== PE O-34:2 ==

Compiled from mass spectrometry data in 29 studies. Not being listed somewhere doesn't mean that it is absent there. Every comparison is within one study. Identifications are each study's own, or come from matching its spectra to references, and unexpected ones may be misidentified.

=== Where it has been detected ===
blood plasma (Homo sapiens) | 3 studies
liver (Mus musculus) | 3 studies
blood serum (Mus musculus) | 2 studies
duodenum (Canis lupus familiaris) | 1 study
ileum (Canis lupus familiaris) | 1 study
colon (Canis lupus familiaris) | 1 study
rectum (Canis lupus familiaris) | 1 study
urine (Homo sapiens) | 1 study
kidney (Homo sapiens) | 1 study
K562 cells (Homo sapiens) | 1 study
BT-549 cells (Homo sapiens) | 1 study
liver (Homo sapiens) | 1 study
hepatocytes (Homo sapiens) | 1 study
brain organoids (Homo sapiens) | 1 study
blood serum (Homo sapiens) | 1 study
MIA PaCa-2 cells (Homo sapiens) | 1 study
frontal cortex (Homo sapiens) | 1 study
RCC4 cells (Homo sapiens) | 1 study
juvenile whole animal (Metacarcinus magister) | 1 study
adrenal gland (Mus musculus) | 1 study
testis (Mus musculus) | 1 study
peritoneal macrophages (Mus musculus) | 1 study
bone marrow-derived macrophages (Mus musculus) | 1 study
gastric antrum (Mus musculus) | 1 study
gastric corpus (Mus musculus) | 1 study
epididymal adipose tissue (Mus musculus) | 1 study
cerebral cortex (Mus musculus) | 1 study
skeletal muscle (Mus musculus) | 1 study
blood serum (Mus musculus with Toxoplasma gondii) | 1 study
brain (Mus musculus) | 1 study
spinal cord (Mus musculus) | 1 study
heart (Mus musculus) | 1 study
blood serum (Rattus norvegicus) | 1 study
hippocampus (Rattus norvegicus) | 1 study
white adipose tissue (Rattus norvegicus) | 1 study

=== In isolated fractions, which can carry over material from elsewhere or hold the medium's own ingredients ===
culture medium (Cricetulus griseus) | 1 study
frontal cortex, extracellular vesicles (Homo sapiens) | 1 study
gastric antrum, isolated glands (Mus musculus) | 1 study
gastric corpus, isolated glands (Mus musculus) | 1 study
skeletal muscle, mitochondria (Mus musculus) | 1 study

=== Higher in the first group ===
Fads2 knockout vs wild type [testis of 8-10 week old male C57BL/6J mice]: 6× (n=3)

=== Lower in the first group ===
Cre-positive (Myrf loss) vs Cre-negative, 12 weeks after tamoxifen [brain of Plp1-iCKO-Myrf mice]: 2× (n=5)
Cre-positive (Myrf loss) vs Cre-negative, 18 weeks after tamoxifen [brain of Plp1-iCKO-Myrf mice]: 1.9× (n=6)
Cre-positive (Myrf loss) vs Cre-negative, 24 weeks after tamoxifen [brain of Plp1-iCKO-Myrf mice]: 1.8× (n=4)
Cre-positive (Myrf loss) vs Cre-negative, 12 weeks after tamoxifen [spinal cord of Plp1-iCKO-Myrf mice]: 2.8× (n=5)
Cre-positive (Myrf loss) vs Cre-negative, 18 weeks after tamoxifen [spinal cord of Plp1-iCKO-Myrf mice]: 3× (n=8)
Cre-positive (Myrf loss) vs Cre-negative, 24 weeks after tamoxifen [spinal cord of Plp1-iCKO-Myrf mice]: 2.8× (n=3)